== Chlorocebus sabaeus 10 kDa heat shock protein, mitochondrial (A0A0D9RG87) ==

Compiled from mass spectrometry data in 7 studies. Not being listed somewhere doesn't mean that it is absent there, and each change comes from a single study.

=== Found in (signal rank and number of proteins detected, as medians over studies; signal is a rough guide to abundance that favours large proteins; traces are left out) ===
* COS-7 cells	rank 20 of 7900 (1 study)
* Vero E6 cells (Chlorocebus sabaeus with Severe acute respiratory syndrome coronavirus 2)	rank 86 of 2900 (6 studies, 68 to 420)
* Vero E6 cells	rank 240 of 5100 (2 studies, 58 to 430)